At5g52580 – TBC1 domain family member 15 in Arabidopsis thaliana

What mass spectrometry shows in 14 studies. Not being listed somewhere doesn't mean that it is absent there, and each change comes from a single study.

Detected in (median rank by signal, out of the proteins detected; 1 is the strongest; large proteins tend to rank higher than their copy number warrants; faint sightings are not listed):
- seed	no. 1900 of 7800 (1 study)
- mature pollen	no. 2400 of 3700 (1 study)
- seedling	no. 3300 of 6100 (4 studies, 1100 to 4400)
- root	no. 3400 of 6600 (3 studies, 2800 to 4300)
- whole plant	no. 5100 of 8500 (2 studies, 4200 to 6000)

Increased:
- pNHP1 line vs wild type [leaves of 28-day-old Arabidopsis thaliana plants]: 3.3× (n=3)
- carbon starvation vs control with carbon, in atg7 knockout [Arabidopsis thaliana plants]: 1.6× (n=4)

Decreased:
- imbibed (48 h) vs after-ripened seeds, monosomal fraction [seeds of Arabidopsis thaliana accession Cvi-0]: 2.1× (n=3)
- 72 h white light vs 0 h (etiolated) [whole seedlings of Arabidopsis thaliana Col-0 grown 3 days in the dark]: 1.9× (n=3)
- 96 h white light vs 0 h (etiolated) [whole seedlings of Arabidopsis thaliana Col-0 grown 3 days in the dark]: 2.6× (n=3)

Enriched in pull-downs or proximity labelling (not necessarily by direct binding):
- PNET1-TurboID pull-down vs wild type [streptavidin pull-downs of biotinylated proteins from 4-day-old Arabidopsis thaliana seedlings]: quantified only in PNET1-TurboID (n=2)